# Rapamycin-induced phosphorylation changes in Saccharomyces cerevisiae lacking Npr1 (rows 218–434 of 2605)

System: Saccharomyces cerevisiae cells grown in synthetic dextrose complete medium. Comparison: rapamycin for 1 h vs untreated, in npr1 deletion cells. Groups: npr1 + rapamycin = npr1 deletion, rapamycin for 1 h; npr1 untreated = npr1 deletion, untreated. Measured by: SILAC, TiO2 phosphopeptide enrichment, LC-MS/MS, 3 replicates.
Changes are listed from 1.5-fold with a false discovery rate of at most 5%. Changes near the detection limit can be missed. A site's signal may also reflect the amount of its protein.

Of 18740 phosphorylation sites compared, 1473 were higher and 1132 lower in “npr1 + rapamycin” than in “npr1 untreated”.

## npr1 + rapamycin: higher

| gene name | residue | accession | protein | fold change | replicates agreeing |
| --- | --- | --- | --- | --- | --- |
| YER079W | S10 | P40052 | Uncharacterized protein YER079W | 4.7x | 3/3 |
| TMC1 | S54 | Q08422 | AN1-type zinc finger protein TMC1 | 4.7x | 3/3 |
| YPK9 | S103 | Q12697 | Vacuolar cation-transporting ATPase YPK9 | 4.7x | 3/3 |
| ATG13 | S656 | Q06628 | Autophagy-related protein 13 | 4.7x | 3/3 |
| ATG2 | S636 | P53855 | Autophagy-related protein 2 | 4.7x | 2/2 |
| TOR1 | T2398 | P35169 | Serine/threonine-protein kinase TOR1 | 4.7x | 2/2 |
| TMC1 | S58 | Q08422 | AN1-type zinc finger protein TMC1 | 4.6x | 3/3 |
| RCN1 | S150 | P36054 | Calcipressin-like protein | 4.6x | 3/3 |
| UGA1 | S2 | P17649 | 4-aminobutyrate aminotransferase | 4.6x | 3/3 |
| ITC1 | S1256 | P53125 | Imitation switch two complex protein 1 | 4.6x | 2/2 |
| MTC1 | S195 | P47018 | Maintenance of telomere capping protein 1 | 4.6x | 3/3 |
| HPC2 | T433 | Q01448 | Histone promoter control protein 2 | 4.6x | 2/2 |
| YER079W | S43 | P40052 | Uncharacterized protein YER079W | 4.5x | 3/3 |
| TOS8 | S269 | P53147 | Homeobox protein TOS8 | 4.5x | 2/2 |
| ITC1 | T1260 | P53125 | Imitation switch two complex protein 1 | 4.5x | 3/3 |
| DIP5 | S11 | P53388 | Dicarboxylic amino acid permease | 4.5x | 3/3 |
| BLM10 | S34 | P43583 | Proteasome activator BLM10 | 4.5x | 2/2 |
| TIF4631 | S542 | P39935 | Eukaryotic initiation factor 4F subunit p150 | 4.4x | 3/3 |
| TMA22 | S62 | P47089 | Translation machinery-associated protein 22 | 4.4x | 3/3 |
| TDA1 | T259 | Q03533 | Serine/threonine-protein kinase TDA1 | 4.4x | 2/2 |
| CYS4 | S356 | P32582 | Cystathionine beta-synthase | 4.4x | 2/2 |
| SUP35 | S223 | P05453 | Eukaryotic peptide chain release factor GTP-binding subunit | 4.3x | 3/3 |
| DAL5 | S22 | P15365 | Allantoate permease | 4.3x | 3/3 |
| BAS1 | S317 | P22035 | Myb-like DNA-binding protein BAS1 | 4.3x | 3/3 |
| CAB1 | S262 | Q04430 | Pantothenate kinase CAB1 | 4.3x | 3/3 |
| FUN19 | S211 | P28003 | SWIRM domain-containing protein FUN19 | 4.3x | 3/3 |
| ECM32 | S397 | P32644 | Putative ATP-dependent RNA helicase ECM32 | 4.2x | 2/2 |
| CDC33 | S30 | P07260 | Eukaryotic translation initiation factor 4E | 4.2x | 3/3 |
| SPT7 | S622 | P35177 | SAGA complex subunit SPT7 | 4.2x | 2/2 |
| TGL4 | S669 | P36165 | Triacylglycerol lipase 4 | 4.1x | 3/3 |
| RTN2 | S346 | Q12443 | Reticulon-like protein 2 | 4.1x | 2/2 |
| KNS1 | S66 | P32350 | Dual specificity protein kinase KNS1 | 4.1x | 2/2 |
| YDR387C | S273 | Q04162 | Probable metabolite transport protein YDR387C | 4.1x | 2/2 |
| YLR257W | S69 | Q06146 | Uncharacterized protein YLR257W | 4.1x | 3/3 |
| COS111 | S96 | P38308 | F-box protein COS111 | 4.1x | 3/3 |
| TSL1 | S155 | P38427 | Trehalose synthase complex regulatory subunit TSL1 | 4x | 3/3 |
| GLN1 | S315 | P32288 | Glutamine synthetase | 4x | 2/2 |
| OPT1 | S16 | P40897 | Oligopeptide transporter 1 | 4x | 2/2 |
| FOL2 | T15 | P51601 | GTP cyclohydrolase 1 | 4x | 2/2 |
| RSC2 | T243 | Q06488 | Chromatin structure-remodeling complex subunit RSC2 | 3.9x | 3/3 |
| GIS1 | S398 | Q03833 | Transcriptional activator/repressor GIS1 | 3.9x | 3/3 |
| TSL1 | S49 | P38427 | Trehalose synthase complex regulatory subunit TSL1 | 3.9x | 3/3 |
| GLE2 | T9 | P40066 | mRNA export factor GLE2 | 3.9x | 3/3 |
| DIP5 | S13 | P53388 | Dicarboxylic amino acid permease | 3.9x | 3/3 |
| TSL1 | S323 | P38427 | Trehalose synthase complex regulatory subunit TSL1 | 3.9x | 2/2 |
| YPR172W | S106 | Q06608 | Pyridoxamine 5'-phosphate oxidase homolog | 3.9x | 2/2 |
| STB3 | S33 | Q12427 | Protein STB3 | 3.9x | 2/2 |
| PXA1 | S111 | P41909 | Peroxisomal long-chain fatty acid import protein 2 | 3.9x | 2/2 |
| MTC1 | S75 | P47018 | Maintenance of telomere capping protein 1 | 3.9x | 3/3 |
| COT1 | T206 | P32798 | Vacuolar zinc transporter COT1 | 3.9x | 2/2 |
| GPH1 | S333 | P06738 | Glycogen phosphorylase | 3.8x | 3/3 |
| MSN4 | T142 | P33749 | Zinc finger protein MSN4 | 3.8x | 3/3 |
| OAF1 | S982 | P39720 | Oleate-activated transcription factor 1 | 3.8x | 3/3 |
| CIN5 | S85 | P40917 | AP-1-like transcription factor YAP4 | 3.8x | 3/3 |
| YDL180W | S250 | Q12301 | Uncharacterized membrane protein YDL180W | 3.8x | 3/3 |
| OM45 | T207 | P16547 | Mitochondrial outer membrane protein OM45 | 3.8x | 3/3 |
| REG1 | S576 | Q00816 | Resistance to glucose repression protein 1 | 3.7x | 3/3 |
| UBX7 | T349 | P38349 | UBX domain-containing protein 7 | 3.7x | 3/3 |
| FUN19 | S207 | P28003 | SWIRM domain-containing protein FUN19 | 3.7x | 3/3 |
| ATG13 | S577 | Q06628 | Autophagy-related protein 13 | 3.7x | 3/3 |
| BUG1 | T277 | Q12191 | Binder of USO1 and GRH1 protein 1 | 3.7x | 2/2 |
| CAN1 | S54 | P04817 | Arginine permease CAN1 | 3.7x | 3/3 |
| MRC1 | S961 | P25588 | Mediator of replication checkpoint protein 1 | 3.7x | 2/2 |
| STU1 | S1000 | P38198 | Protein STU1 | 3.7x | 2/2 |
| ZPR1 | S481 | P53303 | Zinc finger chaperone ZPR1 | 3.7x | 3/3 |
| YJL144W | S18 | P47009 | Uncharacterized protein YJL144W | 3.7x | 3/3 |
| PEX18 | S41 | P38855 | Peroxisomal membrane protein PEX18 | 3.6x | 3/3 |
| DBP5 | S69 | P20449 | ATP-dependent RNA helicase DBP5 | 3.6x | 2/2 |
| DIP5 | T12 | P53388 | Dicarboxylic amino acid permease | 3.6x | 3/3 |
| AVT1 | S41 | P47082 | Vacuolar amino acid transporter 1 | 3.6x | 3/3 |
| CAN1 | S38 | P04817 | Arginine permease CAN1 | 3.6x | 3/3 |
| ATG1 | S683 | P53104 | Serine/threonine-protein kinase ATG1 | 3.6x | 3/3 |
| YPT1 | S3 | P01123 | GTP-binding protein YPT1 | 3.6x | 3/3 |
| YJL055W | S107 | P47044 | LOG family protein YJL055W | 3.6x | 3/3 |
| GSY1 | S655 | P23337 | Glycogen [starch] synthase isoform 1 | 3.6x | 3/3 |
| MET12 | S359 | P46151 | Methylenetetrahydrofolate reductase 1 | 3.6x | 3/3 |
| RPS10B | S98 | P46784 | Small ribosomal subunit protein eS10B | 3.6x | 3/3 |
| TSL1 | S157 | P38427 | Trehalose synthase complex regulatory subunit TSL1 | 3.6x | 3/3 |
| KIN82 | S224 | P25341 | Serine/threonine-protein kinase KIN82 | 3.5x | 2/2 |
| TSL1 | T75 | P38427 | Trehalose synthase complex regulatory subunit TSL1 | 3.5x | 3/3 |
| BCY1 | T129 | P07278 | cAMP-dependent protein kinase regulatory subunit | 3.5x | 3/3 |
| YPK9 | S104 | Q12697 | Vacuolar cation-transporting ATPase YPK9 | 3.5x | 3/3 |
| PCL7 | S58 | P40186 | PHO85 cyclin-7 | 3.5x | 3/3 |
| HER1 | T1130 | Q12276 | HMG2-induced ER-remodeling protein 1 | 3.5x | 3/3 |
| NRG2 | S96 | P38082 | Probable transcriptional regulator NRG2 | 3.5x | 3/3 |
| SIZ1 | S704 | Q04195 | E3 SUMO-protein ligase SIZ1 | 3.5x | 3/3 |
| VPS5 | S93 | Q92331 | Vacuolar protein sorting-associated protein 5 | 3.5x | 2/2 |
| FUN19 | S110 | P28003 | SWIRM domain-containing protein FUN19 | 3.5x | 3/3 |
| SUI3 | S80 | P09064 | Eukaryotic translation initiation factor 2 subunit beta | 3.5x | 2/2 |
| PRS5 | T120 | Q12265 | Ribose-phosphate pyrophosphokinase 5 | 3.5x | 3/3 |
| PUF3 | S203 | Q07807 | mRNA-binding protein PUF3 | 3.5x | 3/3 |
| BCY1 | S70 | P07278 | cAMP-dependent protein kinase regulatory subunit | 3.5x | 3/3 |
| VPS35 | S846 | P34110 | Vacuolar protein sorting-associated protein 35 | 3.5x | 3/3 |
| ZEO1 | T22 | Q08245 | Protein ZEO1 | 3.5x | 3/3 |
| GIT1 | S8 | P25346 | Glycerophosphoinositol transporter 1 | 3.4x | 3/3 |
| ATG9 | S131 | Q12142 | Autophagy-related protein 9 | 3.4x | 3/3 |
| GCS1 | T161 | P35197 | ADP-ribosylation factor GTPase-activating protein GCS1 | 3.4x | 3/3 |
| TIF5 | T191 | P38431 | Eukaryotic translation initiation factor 5 | 3.4x | 3/3 |
| NRG1 | T89 | Q03125 | Transcriptional regulator NRG1 | 3.4x | 3/3 |
| YLR257W | S200 | Q06146 | Uncharacterized protein YLR257W | 3.4x | 3/3 |
| GIT1 | S511 | P25346 | Glycerophosphoinositol transporter 1 | 3.4x | 2/2 |
| HFI1 | S2 | Q12060 | SAGA complex subunit HFI1 | 3.4x | 3/3 |
| PRR2 | S117 | Q12310 | Serine/threonine-protein kinase PRR2 | 3.4x | 2/2 |
| SKM1 | S249 | Q12469 | Serine/threonine-protein kinase SKM1 | 3.4x | 2/2 |
| KNS1 | T562 | P32350 | Dual specificity protein kinase KNS1 | 3.4x | 3/3 |
| YLR177W | S31 | Q06251 | Uncharacterized protein YLR177W | 3.4x | 2/2 |
| DUR1,2 | S261 | P32528 | Urea amidolyase | 3.4x | 2/2 |
| SMF3 | S429 | Q12078 | Iron transporter SMF3 | 3.4x | 2/2 |

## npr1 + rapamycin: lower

| gene | residue | accession | protein | fold change | replicates agreeing |
| --- | --- | --- | --- | --- | --- |
| MAF1 | S90 | P41910 | Repressor of RNA polymerase III transcription MAF1 | 4.4x | 3/3 |
| NNK1 | S686 | P36003 | Nitrogen network kinase 1 | 4.4x | 3/3 |
| RCR1 | S183 | P38212 | Protein RCR1 | 4.4x | 2/2 |
| DOT6 | S553 | P40059 | Transcriptional regulatory protein DOT6 | 4.4x | 3/3 |
| YNG2 | S151 | P38806 | Chromatin modification-related protein YNG2 | 4.4x | 3/3 |
| BCK1 | S417 | Q01389 | Serine/threonine-protein kinase BCK1/SLK1/SSP31 | 4.4x | 2/2 |
| MRS6 | S335 | P32864 | Rab proteins geranylgeranyltransferase component A | 4.3x | 3/3 |
| RPH1 | S590 | P39956 | DNA damage-responsive transcriptional repressor RPH1 | 4.3x | 3/3 |
| PAN1 | S717 | P32521 | Actin cytoskeleton-regulatory complex protein PAN1 | 4.3x | 2/2 |
| ATG1 | S680 | P53104 | Serine/threonine-protein kinase ATG1 | 4.3x | 3/3 |
| LST4 | S523 | P34239 | Protein LST4 | 4.3x | 2/2 |
| NUP159 | S874 | P40477 | Nucleoporin NUP159 | 4.3x | 2/2 |
| PHO84 | T317 | P25297 | Inorganic phosphate transporter PHO84 | 4.3x | 3/3 |
| YDL129W | S231 | Q07555 | Uncharacterized protein YDL129W | 4.3x | 3/3 |
| SER33 | S2 | P40510 | D-3-phosphoglycerate dehydrogenase 2 | 4.3x | 2/2 |
| AMN1 | S37 | P38285 | Antagonist of mitotic exit network protein 1 | 4.3x | 3/3 |
| GVP36 | S20 | P40531 | Protein GVP36 | 4.2x | 3/3 |
| NNK1 | S689 | P36003 | Nitrogen network kinase 1 | 4.2x | 3/3 |
| GLN3 | T641 | P18494 | Nitrogen regulatory protein GLN3 | 4.2x | 2/2 |
| AVT4 | T35 | P50944 | Vacuolar amino acid transporter 4 | 4.1x | 3/3 |
| GLN3 | S400 | P18494 | Nitrogen regulatory protein GLN3 | 4.1x | 3/3 |
| PHO84 | S321 | P25297 | Inorganic phosphate transporter PHO84 | 4x | 3/3 |
| STB3 | S254 | Q12427 | Protein STB3 | 4x | 3/3 |
| TOD6 | S298 | P34219 | Transcriptional regulatory protein TOD6 | 4x | 3/3 |
| SKY1 | S427 | Q03656 | Serine/threonine-protein kinase SKY1 | 4x | 3/3 |
| MUP1 | T552 | P50276 | High-affinity methionine permease | 4x | 2/2 |
| SLA2 | S308 | P33338 | Protein SLA2 | 3.9x | 3/3 |
| YPL068C | S48 | Q02749 | Uncharacterized protein YPL068C | 3.9x | 2/2 |
| VTC3 | S198 | Q02725 | Vacuolar transporter chaperone 3 complex subunit 3 | 3.9x | 2/2 |
| NOT5 | S277 | Q12514 | General negative regulator of transcription subunit 5 | 3.9x | 3/3 |
| MSG5 | S134 | P38590 | Tyrosine-protein phosphatase MSG5 | 3.9x | 2/2 |
| RPC53 | S138 | P25441 | DNA-directed RNA polymerase III subunit RPC4 | 3.9x | 2/2 |
| YAT2 | S786 | P40017 | Carnitine O-acetyltransferase YAT2 | 3.9x | 2/2 |
| ALY1 | S757 | P36117 | Arrestin-related trafficking adapter 6 | 3.8x | 2/2 |
| PRT1 | S666 | P06103 | Eukaryotic translation initiation factor 3 subunit B | 3.8x | 3/3 |
| TOD6 | S333 | P34219 | Transcriptional regulatory protein TOD6 | 3.8x | 3/3 |
| CDC40 | T9 | P40968 | Pre-mRNA-processing factor 17 | 3.8x | 3/3 |
| STP2 | S482 | P38704 | Transcription factor STP2 | 3.8x | 3/3 |
| NUP159 | S710 | P40477 | Nucleoporin NUP159 | 3.8x | 3/3 |
| VPS36 | S327 | Q06696 | Vacuolar protein-sorting-associated protein 36 | 3.7x | 2/2 |
| STB3 | T370 | Q12427 | Protein STB3 | 3.7x | 2/2 |
| NOP4 | T657 | P37838 | Nucleolar protein 4 | 3.7x | 3/3 |
| YAT2 | S784 | P40017 | Carnitine O-acetyltransferase YAT2 | 3.7x | 3/3 |
| STP3 | S111 | Q05937 | Zinc finger protein STP3 | 3.7x | 3/3 |
| UTP14 | S423 | Q04500 | U3 small nucleolar RNA-associated protein 14 | 3.7x | 3/3 |
| KSP1 | T658 | P38691 | Serine/threonine-protein kinase KSP1 | 3.7x | 2/2 |
| TOD6 | S318 | P34219 | Transcriptional regulatory protein TOD6 | 3.6x | 2/2 |
| PIB2 | S82 | P53191 | Glutamine sensor PIB2 | 3.6x | 3/3 |
| FRA1 | S27 | Q07825 | Putative Xaa-Pro aminopeptidase FRA1 | 3.6x | 3/3 |
| MRS6 | S9 | P32864 | Rab proteins geranylgeranyltransferase component A | 3.6x | 3/3 |
| TPS3 | S195 | P38426 | Trehalose synthase complex regulatory subunit TPS3 | 3.6x | 3/3 |
| IRA2 | S1018 | P19158 | Inhibitory regulator protein IRA2 | 3.6x | 3/3 |
| AVT4 | S34 | P50944 | Vacuolar amino acid transporter 4 | 3.6x | 3/3 |
| TPS3 | S204 | P38426 | Trehalose synthase complex regulatory subunit TPS3 | 3.5x | 3/3 |
| SCH9 | S300 | P11792 | Serine/threonine-protein kinase SCH9 | 3.5x | 3/3 |
| YOR342C | S277 | Q12182 | Uncharacterized protein YOR342C | 3.5x | 3/3 |
| ATG13 | S646 | Q06628 | Autophagy-related protein 13 | 3.5x | 2/2 |
| VPS29 | S205 | P38759 | Vacuolar protein sorting-associated protein 29 | 3.5x | 3/3 |
| KCS1 | S581 | Q12494 | Inositol hexakisphosphate kinase 1 | 3.5x | 3/3 |
| FUI1 | T29 | P38196 | Uridine permease | 3.5x | 2/2 |
| YDL199C | S90 | Q12407 | Putative metabolite transport protein YDL199C | 3.5x | 3/3 |
| STB3 | S235 | Q12427 | Protein STB3 | 3.5x | 3/3 |
| PZF1 | S31 | P39933 | Transcription factor IIIA | 3.5x | 2/2 |
| MTC5 | S414 | Q03897 | Maintenance of telomere capping protein 5 | 3.5x | 3/3 |
| STB3 | S341 | Q12427 | Protein STB3 | 3.4x | 3/3 |
| PIB2 | T56 | P53191 | Glutamine sensor PIB2 | 3.4x | 2/2 |
| ATG13 | S384 | Q06628 | Autophagy-related protein 13 | 3.4x | 3/3 |
| HAL5 | S72 | P38970 | Serine/threonine-protein kinase HAL5 | 3.3x | 3/3 |
| MAK21 | S818 | Q12176 | Ribosome biogenesis protein MAK21 | 3.3x | 3/3 |
| TOD6 | S206 | P34219 | Transcriptional regulatory protein TOD6 | 3.3x | 2/2 |
| MKS1 | S507 | P34072 | Negative regulator of RAS-cAMP pathway | 3.3x | 3/3 |
| NSR1 | S388 | P27476 | Nuclear localization sequence-binding protein | 3.2x | 2/2 |
| NOP56 | S321 | Q12460 | Nucleolar protein 56 | 3.2x | 3/3 |
| PTC5 | S485 | Q12511 | [Pyruvate dehydrogenase [acetyl-transferring]]-phosphatase 1, mitochondrial | 3.2x | 2/2 |
| RVS161 | S2 | P25343 | Reduced viability upon starvation protein 161 | 3.2x | 3/3 |
| RTG3 | T278 | P38165 | Retrograde regulation protein 3 | 3.2x | 2/2 |
| STP2 | S448 | P38704 | Transcription factor STP2 | 3.2x | 3/3 |
| NNK1 | S179 | P36003 | Nitrogen network kinase 1 | 3.2x | 2/2 |
| MNR2 | T463 | P35724 | Manganese resistance protein MNR2 | 3.2x | 3/3 |
| MNR2 | T129 | P35724 | Manganese resistance protein MNR2 | 3.1x | 3/3 |
| GLN3 | S619 | P18494 | Nitrogen regulatory protein GLN3 | 3.1x | 2/2 |
| KSP1 | S845 | P38691 | Serine/threonine-protein kinase KSP1 | 3.1x | 3/3 |
| HSP30 | T331 | P25619 | 30 kDa heat shock protein | 3.1x | 3/3 |
| GEA2 | S315 | P39993 | ARF guanine-nucleotide exchange factor 2 | 3.1x | 2/2 |
| NEW1 | S122 | Q08972 | [NU+] prion formation protein 1 | 3.1x | 3/3 |
| YSP2 | S570 | Q06681 | Membrane-anchored lipid-binding protein YSP2 | 3.1x | 3/3 |
| SWI5 | S412 | P08153 | Transcriptional factor SWI5 | 3.1x | 2/2 |
| STP2 | S343 | P38704 | Transcription factor STP2 | 3.1x | 2/2 |
| RPC53 | S224 | P25441 | DNA-directed RNA polymerase III subunit RPC4 | 3.1x | 3/3 |
| SFP1 | S132 | P32432 | Transcription factor SFP1 | 3.1x | 2/2 |
| YPK3 | S90 | P38070 | Serine/threonine-protein kinase YPK3 | 3x | 3/3 |
| MNR2 | S117 | P35724 | Manganese resistance protein MNR2 | 3x | 3/3 |
| MDM36 | S402 | Q06820 | Mitochondrial distribution and morphology protein 36 | 3x | 3/3 |
| VAS1 | S512 | P07806 | Valine--tRNA ligase, mitochondrial | 3x | 2/2 |
| MNR2 | S116 | P35724 | Manganese resistance protein MNR2 | 3x | 3/3 |
| LSB6 | S319 | P42951 | Phosphatidylinositol 4-kinase LSB6 | 3x | 2/2 |
| TOD6 | S314 | P34219 | Transcriptional regulatory protein TOD6 | 3x | 2/2 |
| DRE2 | S186 | P36152 | Fe-S cluster assembly protein DRE2 | 3x | 2/2 |
| VPS27 | S494 | P40343 | Vacuolar protein sorting-associated protein 27 | 3x | 3/3 |
| AMD1 | S138 | P15274 | AMP deaminase | 3x | 3/3 |
| TPS3 | S235 | P38426 | Trehalose synthase complex regulatory subunit TPS3 | 3x | 3/3 |
| MIG1 | S377 | P27705 | Regulatory protein MIG1 | 3x | 3/3 |
| SET5 | S476 | P38890 | Histone-lysine N-methyltransferase SET5 | 3x | 3/3 |
| KOG1 | S491 | P38873 | Target of rapamycin complex 1 subunit KOG1 | 3x | 3/3 |
| VHC1 | S870 | P38329 | Vacuolar cation-chloride cotransporter 1 | 3x | 3/3 |
| SAK1 | S659 | P38990 | SNF1-activating kinase 1 | 3x | 2/2 |
| PUF3 | S205 | Q07807 | mRNA-binding protein PUF3 | 2.9x | 2/2 |
| STB3 | S337 | Q12427 | Protein STB3 | 2.9x | 3/3 |
| PEA2 | S230 | P40091 | Protein PEA2 | 2.9x | 3/3 |